## AP-1 complex subunit sigma-1A (Ap1s1), Mus musculus

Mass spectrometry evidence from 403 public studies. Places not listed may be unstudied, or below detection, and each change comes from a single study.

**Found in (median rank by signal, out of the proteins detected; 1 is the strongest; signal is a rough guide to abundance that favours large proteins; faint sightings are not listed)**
  pancreatic cancer organoids: rank 670 of 5100 (1 study)
  corpus callosum: rank 1100 of 5100 (2 studies, 140 to 2100)
  cancer-associated fibroblasts: rank 1300 of 5500 (1 study)
  small cell lung cancer cells: rank 1400 of 5700 (1 study)
  cultured microglia: rank 1500 of 7000 (1 study)
  intestinal epithelial cells: rank 1600 of 7300 (1 study)
  nucleus accumbens: rank 1400 of 5400 (1 study)
  large intestine: rank 1600 of 7300 (1 study)
  intestinal organoids: rank 1500 of 5300 (2 studies, 740 to 2200)
  forebrain excitatory neurons: rank 1400 of 4700 (1 study)
  stomach: rank 1800 of 7700 (3 studies, 1100 to 2200)
  colon (Mus musculus with Citrobacter rodentium): rank 1400 of 4700 (1 study)
  spinal cord stem cell cultures: rank 1800 of 7700 (1 study)
  pancreas: rank 1800 of 7400 (2 studies, 1500 to 2000)
  Paneth cells: rank 1400 of 4600 (1 study)
  Pfa1 cells: rank 1300 of 4100 (1 study)
  paw skin: rank 1800 of 6900 (2 studies)
  jejunum: rank 1600 of 5400 (3 studies, 1200 to 1800)
  Hepa 1-6 cells: rank 1700 of 6100 (2 studies, 1300 to 2100)
  spinal cord macrophages: rank 2100 of 8400 (1 study)
  BMA3.1A7 cells: rank 1700 of 5500 (1 study)
  Paneth cells (Mus musculus with Salmonella enterica): rank 1600 of 4600 (1 study)
  intestine: rank 2000 of 7800 (2 studies, 1900 to 2200)
  primary neurons: rank 2200 of 9200 (1 study)
  hippocampal neurons: rank 2000 of 7300 (2 studies, 1800 to 2300)
  kidney: rank 1800 of 5700 (19 studies, middle half 1600 to 2500)
  adipose tissue: rank 2000 of 6500 (1 study)
  kidney tubules: rank 1900 of 6100 (2 studies, 1800 to 2100)
  morula: rank 1600 of 4300 (2 studies, 1500 to 1800)
  MEF cells: rank 1800 of 5100 (1 study)
  neuroblastoma tumor: rank 2300 of 8200 (2 studies, 2300 to 2400)
  bone marrow: rank 2300 of 7600 (2 studies, 1700 to 2900)
  neocortex: rank 1900 of 5100 (1 study)
  alveolar macrophages: rank 1700 of 4000 (1 study)
  spinal cord: rank 1900 of 5300 (2 studies, 300 to 3600)
  blood myeloid cells: rank 2100 of 6000 (1 study)
  tenocytes: rank 2100 of 6200 (1 study)
  small intestine epithelium: rank 1800 of 4200 (2 studies, 1700 to 1800)
  gonadal adipose tissue: rank 2200 of 6400 (1 study)
  bone marrow-derived macrophages: rank 2200 of 6200 (5 studies, 1700 to 2900)
  reticulocytes: rank 1200 of 1900 (1 study)
  round spermatids: rank 2200 of 6100 (2 studies, 990 to 3400)
  blastocyst: rank 2000 of 5100 (2 studies, 1700 to 2200)
  thalamus: rank 2600 of 8800 (1 study)
  gastric epithelial cells: rank 1900 of 4400 (1 study)
  cortex: rank 2100 of 5400 (2 studies, 1900 to 2300)
  hepatoma cells: rank 2700 of 8600 (1 study)
  CD8+ T cells: rank 2400 of 6800 (10 studies, middle half 2000 to 2800)
  prostate: rank 1600 of 3100 (2 studies, 1500 to 1700)
  hippocampus: rank 2100 of 5200 (25 studies, middle half 1900 to 2500)
  testis: rank 2500 of 7200 (5 studies, 2400 to 3500)
  preosteoclasts: rank 2200 of 5600 (1 study)
  spleen: rank 2600 of 7800 (8 studies, middle half 2200 to 2800)
  gonadal white adipocytes: rank 2600 of 7600 (1 study)
  mammary tumor cells: rank 1600 of 2700 (1 study)
  colon: rank 1900 of 3900 (9 studies, middle half 1900 to 2400)
  cortical cultures (Mus musculus with Human alphaherpesvirus 1): rank 1900 of 4100 (1 study)
  bone marrow neutrophils: rank 1800 of 3400 (1 study)
  MII oocytes: rank 2200 of 5200 (2 studies, 2000 to 2400)
  lens: rank 1700 of 3200 (1 study)
  thymus: rank 2700 of 7900 (2 studies, 2600 to 2800)
  liver: rank 2300 of 5400 (54 studies, middle half 1900 to 2700)
  AML12 cells: rank 2000 of 4100 (3 studies, 1400 to 2200)
  immortalized bone marrow-derived macrophages: rank 2300 of 5400 (2 studies, 2000 to 2500)
  embryonic fibroblasts: rank 2500 of 6400 (19 studies, middle half 2100 to 3100)
  NCU10K cells: rank 1900 of 3600 (1 study)
  pancreatic cancer cells: rank 2700 of 7100 (1 study)
  primary myoblasts: rank 2500 of 6000 (1 study)
  J774A.1 cells: rank 2500 of 5900 (1 study)
  CLU177 cells: rank 2000 of 4100 (1 study)
  lung: rank 2600 of 6300 (11 studies, middle half 2200 to 3000)
  small intestine: rank 2500 of 6000 (2 studies, 2200 to 2700)
  oocytes: rank 1900 of 3700 (3 studies, 1700 to 2000)
  BV-2 cells: rank 2700 of 7100 (2 studies, 1900 to 3400)
  primary hepatocytes: rank 2300 of 4900 (2 studies, 1700 to 2800)
  T-cell blasts: rank 2100 of 4100 (1 study)
  Hoxb8 progenitor cells: rank 2300 of 4800 (1 study)
  brain: rank 2500 of 5800 (33 studies, middle half 1800 to 3000)
  late 2-cell embryo: rank 2400 of 5200 (2 studies, 2000 to 2800)
  RAW264.7 cells: rank 2400 of 5300 (3 studies, 2100 to 2700)
  olfactory bulb: rank 2400 of 5200 (2 studies)
  peripheral nerve: rank 1800 of 2900 (1 study)
  macrophages: rank 2400 of 5500 (2 studies, 2000 to 2900)
  LM3 cells: rank 2500 of 5800 (1 study)
  muscle: rank 2000 of 3500 (1 study)
  cardiac outflow tract: rank 2600 of 6200 (1 study)
  striatum: rank 2800 of 7200 (4 studies, 2100 to 4400)
  glomerulus: rank 2900 of 7400 (2 studies, 2700 to 3000)
  Hoxb8-derived neutrophils: rank 2100 of 3900 (1 study)
  embryonic cerebral cortex: rank 2600 of 6200 (2 studies, 2300 to 3000)
  T cells: rank 2800 of 6800 (2 studies, 2500 to 3100)
  C2C12 cells: rank 2600 of 6100 (2 studies, 2000 to 3300)
  cultured hippocampal neurons: rank 2200 of 4400 (1 study)
  spermatogonia: rank 2600 of 5900 (2 studies, 1800 to 3500)
  dorsal root ganglion: rank 3200 of 8800 (2 studies)
  cecum: rank 2200 of 4200 (1 study)
  nucleus pulposus: rank 2200 of 4300 (1 study)
  hypothalamus: rank 2900 of 7100 (3 studies, 1700 to 3100)
  cytotoxic T cells: rank 2800 of 6600 (5 studies, 2200 to 3400)
  prefrontal cortex: rank 2700 of 6200 (3 studies, 2300 to 3400)
  calvarial osteoblasts: rank 2400 of 4800 (1 study)
  Neuro-2a cells: rank 3000 of 7200 (2 studies, 2000 to 3900)
  hippocampal CA pyramidal cell layer: rank 2100 of 3800 (1 study)
  astrocytes: rank 2900 of 6800 (2 studies, 1500 to 4200)
  glomeruli: rank 3500 of 9700 (1 study)
  peritoneal macrophages: rank 2900 of 6800 (1 study)
  microglia: rank 2800 of 6000 (3 studies, 1100 to 2900)
  pancreatic islets: rank 3300 of 8400 (3 studies, 2700 to 3600)
  CD4+ T cells: rank 3000 of 7100 (6 studies, 1700 to 4600)
  brown adipose tissue: rank 2800 of 6000 (5 studies, 1800 to 3100)
  somites: rank 3100 of 7500 (1 study)
  saliva: rank 1900 of 2700 (1 study)
  anterior presomitic mesoderm: rank 3100 of 7500 (1 study)
  late 1-cell embryo: rank 2600 of 5200 (2 studies, 2100 to 3200)
  dentate gyrus granule cell layer: rank 2200 of 3700 (1 study)
  cortical cultures: rank 2400 of 4200 (1 study)
  embryonic stem cells: rank 2700 of 5300 (18 studies, middle half 2200 to 3000)
  cerebral cortex: rank 3000 of 6600 (9 studies, middle half 2000 to 3500)
  LLC cells: rank 2700 of 5500 (1 study)
  granulosa cells: rank 2100 of 3200 (1 study)
  hematopoietic progenitor cells: rank 3000 of 6600 (1 study)
  sciatic nerve: rank 3000 of 6400 (5 studies, 1700 to 3200)
  ileum: rank 2900 of 6100 (1 study)
  fibroblasts: rank 3300 of 7900 (1 study)
  posterior presomitic mesoderm: rank 3300 of 7400 (1 study)
  alveolar type 2 cells: rank 2300 of 3700 (1 study)
  lymph node T cells: rank 3200 of 7000 (1 study)
  visceral adipose tissue: rank 3600 of 8700 (1 study)
  bEnd.3 cells: rank 2800 of 5300 (2 studies, 2100 to 3500)
  C2C12 myotubes: rank 2800 of 5300 (2 studies, 740 to 4800)
  NIH-3T3 cells: rank 2700 of 4900 (5 studies, 1400 to 3700)
  heart: rank 2800 of 5400 (6 studies, 2200 to 4300)
  brain endothelial cells: rank 3100 of 6400 (2 studies, 2500 to 3700)
  γδT17 cells: rank 3000 of 6100 (1 study)
  cardiomyocytes: rank 2900 of 5500 (1 study)
  lung tumor: rank 2800 of 5000 (2 studies, 2500 to 3100)
  blood basophils: rank 2400 of 3700 (1 study)
  subcutaneous adipose tissue: rank 3700 of 8700 (1 study)
  liver sinusoidal endothelial cells: rank 3200 of 6500 (1 study)
  back skin: rank 2400 of 3600 (1 study)
  spinal cord neural stem cells: rank 2900 of 5400 (1 study)
  B16 cells: rank 3000 of 5600 (1 study)
  hippocampal graft (Homo sapiens with Mus musculus): rank 3500 of 7600 (1 study)
  cerebellum: rank 3200 of 6300 (6 studies, 440 to 3700)
  activated CD4+ T cells: rank 2700 of 4400 (1 study)
  bone marrow pro/pre-B cells: rank 2600 of 4200 (1 study)
  immortalized macrophages: rank 2800 of 4900 (1 study)
  activated B cells: rank 3600 of 7800 (2 studies, 3500 to 3700)
  IMG microglial cells: rank 3600 of 7700 (2 studies, 3100 to 4100)
  kidney glomerulus: rank 3800 of 8800 (1 study)
  full-grown oocytes: rank 2600 of 3800 (2 studies, 2300 to 2800)
  submandibular gland: rank 2500 of 3600 (1 study)
  Th2 cells: rank 3500 of 7200 (2 studies, 3100 to 3900)
  preCFU-E bone marrow progenitors: rank 2800 of 4400 (1 study)
  colon epithelium (Mus musculus with Citrobacter rodentium): rank 3300 of 6300 (1 study)
  ovary: rank 3500 of 6900 (2 studies)
  spleen B cells: rank 3300 of 5900 (2 studies, 3100 to 3500)
  splenic red pulp macrophages: rank 3400 of 6400 (1 study)
  colon epithelial cells: rank 2900 of 4700 (5 studies, 2000 to 4800)
  forebrain: rank 3700 of 7600 (1 study)
  cortical neurons: rank 3200 of 5500 (5 studies, 1900 to 3400)
  sublingual gland: rank 2700 of 3900 (1 study)
  epididymal white adipose tissue: rank 3500 of 6700 (2 studies, 3500 to 3600)
  skeletal muscle: rank 3700 of 7500 (2 studies, 3100 to 4400)
  embryo head: rank 3700 of 7400 (1 study)
  iKras PDAC cells: rank 3100 of 5100 (1 study)
  mIMCD3 cells: rank 3200 of 5400 (1 study)
  B cells: rank 3400 of 6000 (1 study)
  distal colon: rank 3400 of 6000 (1 study)
  hepatocytes: rank 3700 of 7100 (2 studies, 3000 to 4400)
  cortical GFP-negative cells: rank 3000 of 4700 (1 study)
  peritoneal mast cells: rank 3000 of 4700 (1 study)
  retina: rank 3400 of 5900 (6 studies, 2300 to 4000)
  pluripotent stem cells: rank 3800 of 7000 (1 study)
  proximal colon: rank 3500 of 5900 (1 study)
  MutuDC cells: rank 3600 of 6400 (1 study)
  pericytes: rank 3200 of 5000 (1 study)
  B16-F10 cells: rank 3900 of 7400 (1 study)
  calvaria: rank 3100 of 4600 (1 study)
  lung fibroblasts: rank 4000 of 7100 (1 study)
  blood progenitor cells: rank 4300 of 8300 (1 study)
  Ba/F3 cells: rank 3300 of 4900 (1 study)
  head: rank 3600 of 5800 (1 study)
  podocytes: rank 4100 of 7400 (1 study)
  mast cells: rank 3900 of 6600 (1 study)
  mini-oocytes: rank 3800 of 6000 (1 study)
  NSC-34 cells: rank 3900 of 6300 (1 study)
  ML-1 cells: rank 4100 of 7100 (1 study)
  Th17 cells: rank 3800 of 6000 (1 study)
  subcutaneous white adipose tissue: rank 3800 of 6100 (3 studies, 2600 to 3800)
  N9 microglia: rank 4100 of 6300 (1 study)
  thoracic aorta: rank 4500 of 7900 (1 study)
  spermatocytes: rank 4600 of 7000 (1 study)
  muscle stem cells: rank 4700 of 6900 (1 study)

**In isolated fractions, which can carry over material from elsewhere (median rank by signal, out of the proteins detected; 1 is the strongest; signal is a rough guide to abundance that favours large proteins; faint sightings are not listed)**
  hepatocytes, culture medium: rank 280 of 1400 (1 study)
  bone marrow-derived dendritic cells, phagosomes: rank 630 of 2300 (1 study)
  brain microvessels, microvascular fragments: rank 1300 of 9100 (1 study)
  hippocampus, cytosol: rank 2100 of 7800 (1 study)
  bone marrow, cytoplasm: rank 2000 of 7300 (1 study)
  cerebral cortex, cytosol: rank 2300 of 8200 (1 study)
  bone marrow, membranes: rank 2500 of 8500 (1 study)

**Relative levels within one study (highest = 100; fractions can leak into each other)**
  cultured microglia 100, BV-2 cells 64, microglia 8
  stomach 100, brain 70, large intestine 64, kidney 64, down to lung 8
  paw skin 100, dorsal spinal cord 47, dorsal root ganglion 45, sciatic nerve 44
  fractions of neural stem cells: cytosol 100, whole 84, nucleus 28
  frontal cortex 100, hippocampus 88, striatum 86, septum 74, down to cerebellum 45
  fractions of 4T1 cells: large extracellular vesicles 100, 2800 g pellet 92, blebbisomes 88, motile vesicles 40, down to small extracellular vesicles 25

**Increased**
  anti-IgM (40 h) vs naive — B cells purified from lymph nodes of adult C57BL/6 mice — 1.7x (n=3)
  anti-IgM + anti-CD40 + IL-4 (40 h) vs naive — B cells purified from lymph nodes of adult C57BL/6 mice — 1.7x (n=3)
  anti-IgM + IL-4 (40 h) vs naive — B cells purified from lymph nodes of adult C57BL/6 mice — 1.6x (n=3)
  120 h vs 0 h — mouse embryonic stem cell-derived gastruloids — 1.6x (n=3)
  differentiated enterocyte-like state (Wnt inhibition with IWP-2) vs crypt-like state (Wnt stimulation with CHIR99021) — mini-gut organoids grown from mouse Lgr5+ intestinal stem cells in Matrigel — 1.6x (n=3)
  differentiated (Wnt inhibition, IWP-2) vs crypt-like (Wnt stimulation, CHIR99021) — mini-gut organoids grown in Matrigel from mouse Lgr5+ intestinal stem cells — 1.7x (n=3)
  Neisseria OMVs (50 µg/mL, 24 h) vs PBS — mouse macrophages in culture — 1.6x (n=3)
  APP NL-G-F knock-in vs wild type, 12 months old — CD11b-positive microglia isolated from cerebrum of mice — 1.9x (n=3)
  CpG vs mock — MutuDC dendritic cell line from mouse — 1.6x (n=3)
  beta-cell Vps41 knockout vs floxed control — pancreatic islets of female mice — 1.6x (n=3)
  24 h 2D culture of primary hepatocytes vs whole liver — primary hepatocytes isolated from liver of adult male C57BL/6NTac mice and 2D-cultured vs liver of adult male C57BL/6NTac mice — quantified only in Cultured 24 h (n=8)
  Maea conditional knockout (Vav1-Cre) vs wild type — sorted blood reticulocytes of mice — 1.3x (n=2)
  zygotene vs leptotene spermatocytes — sorted male germ cells from mouse testis — 2.3x (n=3)

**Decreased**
  LPS (24 h) vs untreated, in MARCKS knockout cells — immortalized mouse macrophages with CRISPR MARCKS knockout — 1.6x (n=3)
  unilateral ureteral obstruction vs sham operation — kidney of adult mice — 1.5x (n=5)
  IL-4 vs untreated — cultured primary mouse mast cells — 1.7x (n=4)
  IgE and IL-4 vs untreated — cultured primary mouse mast cells — 1.8x (n=4)
  valinomycin vs vehicle — mouse NIH-3T3 fibroblasts — quantified only in DMSO control (n=3)

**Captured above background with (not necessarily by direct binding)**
  PSD95 intrabody-TurboID vs control TurboID, wild-type mice, 6 months — biotinylated proteins captured from hippocampal CA1 pyramidal neurons of mice — 2.6x (n=4)

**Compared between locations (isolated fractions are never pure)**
  MoVes vs large EVs — extracellular vesicles from mouse 4T1 breast cancer cells — 2.8x lower (n=3)
  isolated brain endothelial cells vs full brain tissue — Mus musculus — 3.2x lower (n=4)
  cerebellum vs frontal cortex — Mus musculus — 2x lower (n=8)
  GFP-positive interneurons vs GFP-negative cells, both from sham mice — Mus musculus — 1.8x higher (n=6)
  nucleus vs whole cell input — mouse neural stem cells — 3x lower (n=4)
  nucleus vs cytosol — mouse neural stem cells — 3.6x lower (n=4)
  TIS vs parental cell lysate — Mus musculus T-cell blasts — 3.1x higher (n=3)
  exosomes vs parental cell lysate — Mus musculus T-cell blasts — 6.6x higher (n=3)
  CD8+ vs CD4+ T-cell blast lysate — Mus musculus T-cell blasts — 2.3x lower (n=3)